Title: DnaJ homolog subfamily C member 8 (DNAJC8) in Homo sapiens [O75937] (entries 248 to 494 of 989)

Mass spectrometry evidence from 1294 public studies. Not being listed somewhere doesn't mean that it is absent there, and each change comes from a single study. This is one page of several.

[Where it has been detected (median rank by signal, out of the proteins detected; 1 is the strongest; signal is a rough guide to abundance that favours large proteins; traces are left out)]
• HepG2 cells; no. 1100 of 6000 (20 studies, middle half 920 to 1600)
• retinal pigment epithelium; no. 1200 of 7100 (1 study)
• Huh7 cells (Homo sapiens with MERS coronavirus); no. 1100 of 6900 (1 study)
• bone marrow; no. 860 of 3800 (2 studies, 670 to 1000)
• BT-20 cells; no. 1100 of 6000 (2 studies, 1000 to 1100)
• endometrium; no. 880 of 4000 (1 study)
• HUVEC; no. 1100 of 6300 (6 studies, 610 to 1700)
• SH-SY5Y cells; no. 1200 of 7300 (14 studies, middle half 640 to 1300)
• MEL202 R625G-DEG cells; no. 1200 of 7900 (1 study)
• iPSC-derived dopaminergic neurons; no. 1300 of 8800 (1 study)
• A549 cells (Homo sapiens with Influenza A virus); no. 1200 of 7100 (4 studies, 1000 to 1300)
• iPS cells; no. 810 of 3400 (5 studies, 600 to 1000)
• P12-ICHIKAWA cells; no. 810 of 3300 (1 study)
• RD cells (Homo sapiens with Enterovirus A71); no. 720 of 2600 (1 study)
• RD cells; no. 1200 of 7700 (2 studies, 890 to 1600)
• THP-1 cells; no. 990 of 4800 (17 studies, middle half 660 to 1100)
• Ramos cells; no. 950 of 4500 (5 studies, 660 to 1100)
• induced regulatory T cells; no. 840 of 3500 (1 study)
• PEER cells; no. 830 of 3400 (1 study)
• Caco-2 cells (Homo sapiens with Severe acute respiratory syndrome coronavirus 2); no. 1000 of 5100 (4 studies, 690 to 1400)
• HFFF-TERT fibroblasts (Homo sapiens with Vaccinia virus); no. 1200 of 6900 (2 studies, 740 to 1600)
• RPE1 cells; no. 790 of 3000 (5 studies, 590 to 1200)
• MCF7 cells; no. 1000 of 5000 (27 studies, middle half 830 to 1300)
• H441 cells; no. 1200 of 7600 (3 studies, 640 to 1400)
• SNU-387 cells; no. 1100 of 6300 (2 studies, 760 to 1500)
• SW1463 cells; no. 1300 of 8600 (1 study)
• T cells; no. 880 of 3700 (7 studies, 450 to 1600)
• CD8+ T cells; no. 700 of 2400 (4 studies, 400 to 2000)
• HMC3 cells; no. 1300 of 8100 (2 studies, 1200 to 1400)
• GAMG cells; no. 1200 of 7000 (2 studies, 1100 to 1300)
• pelvis; no. 1100 of 5400 (1 study)
• coronary artery endothelial cells; no. 910 of 3900 (4 studies, 590 to 1000)
• H1299 cells; no. 1200 of 7300 (3 studies, 570 to 1400)
• MUTZ-3 cells; no. 940 of 4200 (1 study)
• tumor interstitial fluid; no. 690 of 2200 (1 study)
• lung endothelial cells; no. 1400 of 8500 (1 study)
• MIA PaCa-2 cells; no. 1100 of 5200 (11 studies, middle half 790 to 1300)
• ERα-CALUX cells; no. 1000 of 4700 (1 study)
• iPSC-derived cardioids; no. 1000 of 4600 (1 study)
• synovial membrane; no. 1200 of 7000 (1 study)
• DAOY cells; no. 1100 of 5900 (2 studies, 110 to 2200)
• umbilical vein endothelial cells; no. 950 of 4100 (6 studies, 720 to 1600)
• teratoma; no. 870 of 3400 (1 study)
• LN-229 cells; no. 800 of 2900 (1 study)
• PC-3 cells; no. 1200 of 6400 (9 studies, middle half 1100 to 1600)
• SUP-T1 cells; no. 780 of 2700 (2 studies, 690 to 860)
• CCRF-CEM cells; no. 900 of 3600 (1 study)
• proximal tubular epithelial cells; no. 1200 of 6400 (1 study)
• HSC-6 cells; no. 850 of 3200 (1 study)
• lymphoblastoid cells; no. 900 of 3600 (2 studies, 780 to 1000)
• THP-1 cells (Homo sapiens with Semliki Forest virus); no. 1100 of 4900 (1 study)
• renal proximal tubular epithelial cells (Homo sapiens with BK polyomavirus); no. 1300 of 7500 (1 study)
• 1BR3-hTERT cells; no. 1300 of 7400 (1 study)
• NCI-H2030 cells; no. 1100 of 5600 (2 studies, 880 to 1400)
• cancer cell lines; no. 1300 of 6900 (2 studies, 730 to 1800)
• TEX cells; no. 1200 of 6800 (1 study)
• A549 cells (Homo sapiens with Severe acute respiratory syndrome coronavirus 2); no. 1000 of 4500 (3 studies, 760 to 1300)
• astrocytes (Homo sapiens with Human immunodeficiency virus 1 with Severe acute respiratory syndrome coronavirus 2); no. 1100 of 5600 (1 study)
• AGS cells; no. 1100 of 5300 (3 studies, 1000 to 1600)
• DLD-1 cells; no. 940 of 3800 (9 studies, middle half 880 to 1100)
• skin tumor; no. 1200 of 6500 (1 study)
• iPSC-derived neuronal cells; no. 1300 of 7600 (1 study)
• ES-2 cells; no. 1100 of 4800 (1 study)
• NCI-H1975 cells; no. 1100 of 5500 (2 studies, 740 to 1500)
• NCI-H660 cells; no. 1500 of 9500 (1 study)
• adipose tissue mast cells; no. 840 of 3000 (1 study)
• liver sinusoidal endothelial cells; no. 1300 of 6800 (1 study)
• Ewing sarcoma xenograft tumors (Homo sapiens with Mus musculus); no. 1200 of 5600 (1 study)
• osteoblasts; no. 1300 of 7100 (1 study)
• CD8+ T cell clones; no. 820 of 2800 (1 study)
• activated CD4+ T cells; no. 910 of 3400 (1 study)
• LNCaP-abl cells; no. 670 of 1900 (1 study)
• liver endothelial cells; no. 1400 of 8400 (1 study)
• CD8+ CAR-T cells; no. 1200 of 6400 (1 study)
• dermal interstitial fluid; no. 560 of 1300 (1 study)
• pancreatic duct-like organoids; no. 1100 of 5200 (2 studies, 760 to 1500)
• MOLT-16 cells; no. 900 of 3400 (1 study)
• tumor pericytes; no. 1200 of 5600 (1 study)
• JJN-3 cells; no. 1400 of 8400 (1 study)
• lentoid bodies; no. 1500 of 8700 (1 study)
• HPNE cells; no. 1100 of 4900 (1 study)
• acute myeloid leukemia cells; no. 1000 of 4300 (1 study)
• iPSC-derived microglia; no. 1300 of 6700 (2 studies, 870 to 1700)
• THP-1 macrophages (Homo sapiens with Vaccinia virus); no. 1300 of 7200 (1 study)
• melanoma; no. 1300 of 7300 (3 studies, 1100 to 1600)
• SET-2 cells; no. 1200 of 5900 (1 study)
• U251 cells; no. 1200 of 5400 (3 studies, 740 to 1200)
• HSB-2 cells; no. 910 of 3300 (1 study)
• MelJuSo cells; no. 1100 of 5000 (2 studies, 650 to 1600)
• SK-OV-3 cells; no. 930 of 3400 (6 studies, 440 to 1400)
• pluripotent stem cell-derived neurons; no. 1000 of 4100 (1 study)
• NCI-H1568 cells; no. 1400 of 7200 (1 study)
• SW48 cells; no. 930 of 3400 (1 study)
• OKF6/TERT1 cells; no. 1000 of 4100 (1 study)
• bone marrow mesenchymal progenitor cells; no. 940 of 3500 (1 study)
• HFFF2 cells; no. 1300 of 6700 (1 study)
• nasal mucosa; no. 1000 of 4000 (1 study)
• KM12 cells; no. 1200 of 5500 (2 studies, 360 to 2000)
• NBL-S cells; no. 1000 of 3900 (1 study)
• HGEK-16 gingival keratinocytes; no. 900 of 3100 (1 study)
• HEK293A cells; no. 1100 of 4400 (1 study)
• renal proximal tubular epithelial cells; no. 1400 of 7500 (1 study)
• HFF-1 cells (Homo sapiens with Monkeypox virus); no. 900 of 3000 (1 study)
• decidua; no. 710 of 1900 (1 study)
• A549 cells; no. 1300 of 6200 (26 studies, middle half 1000 to 1700)
• ML-2 cells; no. 1200 of 5800 (1 study)
• fibroblasts (Homo sapiens with Murine respirovirus); no. 1400 of 7300 (1 study)
• blood outgrowth endothelial cells; no. 1500 of 8300 (1 study)
• HPB-ALL cells; no. 940 of 3200 (1 study)
• HFFF-TERT fibroblasts (Homo sapiens with Human betaherpesvirus 5); no. 1400 of 7000 (2 studies, 1300 to 1400)
• bone marrow leukemic blasts; no. 770 of 2200 (1 study)
• THP-1 macrophages; no. 1100 of 4800 (9 studies, middle half 940 to 1200)
• iPSC-derived neural stem cells (Homo sapiens with Dengue virus); no. 640 of 1500 (1 study)
• MDA-MB-231 cells; no. 1100 of 4700 (34 studies, middle half 760 to 1700)
• GSC456 glioblastoma stem cells; no. 1400 of 7000 (1 study)
• 143B cells; no. 1100 of 4500 (1 study)
• 2102Ep cells; no. 930 of 3200 (1 study)
• SCC13 cells; no. 1100 of 4400 (1 study)
• C-28/I2 cells; no. 1000 of 3800 (1 study)
• lymph node perfusate; no. 640 of 1500 (1 study)
• kidney organoids; no. 1000 of 3800 (2 studies, 970 to 1100)
• Huh-7 Lunet cells; no. 870 of 2700 (1 study)
• cardiac endothelial cells; no. 1500 of 8400 (1 study)
• bone marrow mesenchymal stem cells; no. 1200 of 5500 (2 studies, 1200 to 1300)
• CD4+ CAR-T cells; no. 1200 of 5100 (1 study)
• low-grade serous ovarian carcinoma cell lines; no. 1200 of 5500 (1 study)
• astrocytes (Homo sapiens with Severe acute respiratory syndrome coronavirus 2); no. 1300 of 5600 (1 study)
• HMEC-1 cells; no. 980 of 3300 (1 study)
• N/TERT keratinocytes; no. 1200 of 4700 (1 study)
• 22Rv1 cells; no. 1200 of 5100 (9 studies, middle half 710 to 1500)
• LOUCY cells; no. 1000 of 3600 (1 study)
• TT cells; no. 1500 of 8100 (1 study)
• skull; no. 1200 of 5100 (1 study)
• KARPAS-45 cells; no. 990 of 3400 (1 study)
• iPSC-derived cardiomyocyte differentiation culture; no. 1100 of 4400 (1 study)
• glioma stem cells; no. 1400 of 7000 (3 studies, 930 to 1900)
• iPSC-derived neural stem cells (Homo sapiens with Zika virus); no. 660 of 1500 (1 study)
• MRC-5 cells; no. 1000 of 3500 (1 study)
• SK-HEP-1 cells; no. 1000 of 3600 (1 study)
• VL-17A cells; no. 1400 of 6100 (1 study)
• H1944 cells; no. 890 of 2700 (1 study)
• SK-N-BE(2) cells (Homo sapiens with Human alphaherpesvirus 3); no. 1300 of 5600 (1 study)
• pheochromocytoma cells; no. 1000 of 3600 (1 study)
• kidney tubulointerstitium; no. 1400 of 6800 (1 study)
• HCA2 fibroblasts; no. 770 of 2000 (1 study)
• pleura; no. 1300 of 5500 (1 study)
• nasal epithelium ALI culture; no. 1100 of 4300 (1 study)
• A-498 cells; no. 1300 of 5300 (2 studies, 1100 to 1400)
• ovarian tumor; no. 1500 of 7300 (3 studies, 1200 to 1600)
• KMS-34 cells; no. 1200 of 4700 (1 study)
• WM-266-4 cells; no. 870 of 2500 (1 study)
• JHOC-5 cells; no. 1500 of 6900 (2 studies, 960 to 1900)
• colon cancer cells; no. 1400 of 6100 (1 study)
• Huh1 cells; no. 1300 of 5900 (2 studies, 1200 to 1500)
• epidermis; no. 900 of 2600 (1 study)
• OV81.2 cells; no. 1500 of 7200 (1 study)
• LM2 cells; no. 1500 of 7400 (1 study)
• lung adenocarcinoma cells; no. 1500 of 7100 (2 studies, 760 to 2200)
• U-87 MG cells; no. 1300 of 5200 (4 studies, 890 to 1900)
• frontal lobe; no. 960 of 3000 (1 study)
• iPSC-derived neural stem cells; no. 690 of 1500 (1 study)
• Hs 578T cells; no. 1300 of 5600 (2 studies, 1200 to 1500)
• bladder cancer cell lines; no. 1200 of 4900 (1 study)
• LX-2 cells; no. 1500 of 7300 (2 studies, 1100 to 1900)
• NCI-H1650 cells; no. 1000 of 3300 (1 study)
• cancer-associated fibroblasts; no. 1500 of 6700 (2 studies, 1100 to 1900)
• HMy2.C1R cells; no. 1600 of 7700 (1 study)
• T24 cells; no. 1200 of 4400 (4 studies, 740 to 1400)
• HGEK-16 gingival keratinocytes (Homo sapiens with Aggregatibacter aphrophilus); no. 1000 of 3300 (1 study)
• iPSC-derived midbrain dopaminergic neurons; no. 1500 of 6800 (2 studies, 1300 to 1700)
• bone marrow plasma cells; no. 1300 of 4900 (2 studies, 1100 to 1500)
• THP-1 cells (Homo sapiens with Mycobacterium marinum); no. 1000 of 3100 (1 study)
• Patu-T cells; no. 960 of 2800 (1 study)
• SCaBER cells; no. 1300 of 5400 (1 study)
• limbal epithelial stem cells; no. 1200 of 4100 (1 study)
• mammary xenograft tumor (Homo sapiens with Mus musculus); no. 1700 of 8100 (1 study)
• HFF-1 cells; no. 1300 of 4700 (4 studies, 880 to 1500)
• ALL-SIL cells; no. 1100 of 3300 (1 study)
• nasal epithelium ALI culture (Homo sapiens with Severe acute respiratory syndrome coronavirus 2); no. 1200 of 4300 (1 study)
• HFE145 cells; no. 900 of 2400 (1 study)
• myotubes; no. 1100 of 3500 (2 studies, 1000 to 1100)
• A431/CCKBR cells; no. 1100 of 3500 (1 study)
• SK-N-BE(2)-C cells; no. 1300 of 4700 (1 study)
• brainstem organoids; no. 1000 of 3000 (1 study)
• HCC1937 cells; no. 1200 of 4100 (1 study)
• spleen; no. 1100 of 3200 (1 study)
• keratinocytes; no. 1200 of 4100 (6 studies, 880 to 2000)
• pancreatic islets; no. 1300 of 4700 (3 studies, 860 to 2300)
• SCC61 cells; no. 1100 of 3300 (1 study)
• LN-18 cells; no. 900 of 2300 (1 study)
• internal thoracic artery endothelial cells; no. 1000 of 3000 (1 study)
• ACHN cells; no. 1100 of 3400 (1 study)
• OVSAHO cells; no. 1300 of 5000 (1 study)
• OMM2.3 cells; no. 1100 of 3300 (1 study)
• thyroid gland; no. 1200 of 4000 (3 studies, 820 to 2100)
• iPSC-derived midbrain progenitor cells; no. 1600 of 6700 (1 study)
• SK-N-SH cells (Homo sapiens with West Nile virus); no. 1100 of 3200 (1 study)
• endothelial cells; no. 1300 of 4300 (1 study)
• midbrain organoids; no. 1300 of 4400 (2 studies, 1100 to 1500)
• colon organoids; no. 1100 of 3300 (3 studies, 980 to 2200)
• Caki-1 cells; no. 1000 of 2800 (2 studies, 960 to 1100)
• fibroblasts; no. 1500 of 5700 (6 studies, 830 to 2000)
• low-density neutrophils; no. 1100 of 3200 (1 study)
• prefrontal cortex; no. 1800 of 8500 (1 study)
• trophoblast stem cells; no. 1400 of 5200 (2 studies, 640 to 2100)
• HEK293T cells (Homo sapiens with Human immunodeficiency virus 1); no. 580 of 890 (1 study)
• RH36 cells; no. 1300 of 4300 (1 study)
• ECRF24 cells; no. 1100 of 3300 (1 study)
• testis; no. 1200 of 3900 (2 studies, 1100 to 1300)
• induced neurons; no. 1500 of 5900 (5 studies, 670 to 2100)
• HGEK-16 gingival keratinocytes (Homo sapiens with Aggregatibacter aphrophilus with Aggregatibacter actinomycetemcomitans); no. 1100 of 3300 (1 study)
• MCF10A cells; no. 1500 of 5600 (9 studies, middle half 1400 to 1500)
• NCI-H838 cells; no. 1100 of 3100 (1 study)
• HEK293T cells (Homo sapiens with Human immunodeficiency virus 2); no. 560 of 820 (1 study)
• CaOV3 cells; no. 1400 of 5000 (1 study)
• transplanted colon organoids; no. 1400 of 4700 (1 study)
• MKL-1 cells (Homo sapiens with Merkel cell polyomavirus); no. 1200 of 3900 (1 study)
• C3A cells; no. 1200 of 3400 (1 study)
• uterine fluid; no. 980 of 2400 (1 study)
• neutrophils; no. 1100 of 2900 (5 studies, 440 to 1600)
• skin mast cells; no. 1100 of 2900 (1 study)
• SK-N-SH cells; no. 1200 of 3300 (1 study)
• HFF-1 cells (Homo sapiens with Human betaherpesvirus 5); no. 1400 of 5100 (1 study)
• neural stem cell spheroids; no. 1000 of 2600 (1 study)
• melanoma tumor; no. 1100 of 2700 (1 study)
• SK-N-SH cells (Homo sapiens with Japanese encephalitis virus); no. 1100 of 3200 (1 study)
• PeTa cells; no. 1200 of 3700 (1 study)
• HaCaT cells; no. 1300 of 3900 (7 studies, 590 to 1500)
• RCC4 cells; no. 1600 of 6300 (1 study)
• LNCaP cells; no. 1400 of 5000 (8 studies, middle half 980 to 1600)
• pelvis bone marrow; no. 1500 of 5500 (1 study)
• SF188 cells; no. 1100 of 2800 (1 study)
• pancreas; no. 1500 of 5400 (4 studies, 1100 to 2300)
• iPSC-derived cortical neurons; no. 1500 of 5500 (2 studies, 1300 to 1700)
• HPDE cells; no. 1000 of 2500 (1 study)
• PNT1A cells; no. 1500 of 5300 (1 study)
• synovial fibroblasts; no. 1300 of 4100 (2 studies, 370 to 2300)
• KGN cells; no. 1300 of 4100 (3 studies, 1100 to 1500)
• T47D cells; no. 1400 of 4300 (8 studies, middle half 1200 to 1700)
• HK-2 cells; no. 1400 of 4600 (2 studies, 1100 to 1700)
• aortic smooth muscle cells; no. 1500 of 5300 (1 study)
• NB1 cells; no. 1900 of 8300 (2 studies, 1800 to 2000)
• BJ-5ta cells; no. 1700 of 6400 (1 study)
• brain microvascular endothelial cells; no. 1500 of 4900 (5 studies, 1400 to 1700)
• UM-UC-3 cells; no. 1300 of 4100 (2 studies, 1100 to 1500)
• bronchoalveolar lavage fluid; no. 930 of 2000 (1 study)
• A549-hACE2 cells; no. 1700 of 6700 (1 study)